**sda-2, L-serine dehydratase, iron-sulfur-dependent, single chain form in Pseudomonas putida**

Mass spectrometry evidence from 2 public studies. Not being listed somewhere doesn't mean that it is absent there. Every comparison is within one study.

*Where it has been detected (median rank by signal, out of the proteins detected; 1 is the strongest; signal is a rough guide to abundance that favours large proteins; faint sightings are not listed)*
- cultured cells — rank 1200 of 2000 (2 studies, 1200 to 1300)

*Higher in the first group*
- 24 h vs 8 h in deepwell plates, in Pseudomonas putida KT2440 engineered strain 2595: 2.3x (n=3)
- 48 h vs 8 h in deepwell plates, in Pseudomonas putida KT2440 engineered strain 2595: 2.3x (n=3)
- 24 h vs 8 h in tubes, in Pseudomonas putida KT2440 engineered strain 2595: 2.3x (n=3)
- 48 h vs 8 h in tubes, in Pseudomonas putida KT2440 engineered strain 2595: 3.3x (n=3)